== PI-PLC X domain-containing protein 3 (plcxd3) in Danio rerio ==

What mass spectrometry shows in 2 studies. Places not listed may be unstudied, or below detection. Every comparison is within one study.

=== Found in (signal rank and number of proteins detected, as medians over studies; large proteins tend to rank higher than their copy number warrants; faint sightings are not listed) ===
• retina [no. 240 of 1300 (1 study)]
• PAC2 cells [no. 630 of 6400 (1 study)]

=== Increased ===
• day 28 (late stationary phase) vs day 4 (early exponential phase) [zebrafish PAC2 embryonic cell line cultured cells]: 1.5-fold (n=3)
• day 18 (early stationary phase) vs day 7 (mid-exponential phase) [zebrafish PAC2 embryonic cell line cultured cells]: 2-fold (n=3)